Title: Danio rerio seryl-tRNA synthetase 2, mitochondrial (sars2)

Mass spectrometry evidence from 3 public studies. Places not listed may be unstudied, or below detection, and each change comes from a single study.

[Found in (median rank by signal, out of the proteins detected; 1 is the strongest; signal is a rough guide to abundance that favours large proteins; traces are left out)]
- sperm	rank 930 of 4700 (1 study)
- ventricle	rank 1300 of 5000 (1 study)
- atrium	rank 1600 of 5300 (1 study)
- liver	rank 3500 of 5200 (1 study)